Title: Macaca fascicularis PSMD8 26S proteasome non-ATPase regulatory subunit 8

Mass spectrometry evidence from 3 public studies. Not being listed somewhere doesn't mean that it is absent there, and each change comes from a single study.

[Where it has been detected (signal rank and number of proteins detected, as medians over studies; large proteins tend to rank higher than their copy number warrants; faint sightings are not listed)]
• liver: no. 1000 of 4300 (1 study)
• cerebral cortex: no. 2100 of 5300 (1 study)
• spinal cord: no. 2400 of 5200 (1 study)

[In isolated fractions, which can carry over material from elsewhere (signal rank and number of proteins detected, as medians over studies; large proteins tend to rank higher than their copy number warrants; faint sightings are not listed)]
• cerebral cortex, synaptosomes: no. 1400 of 7900 (1 study)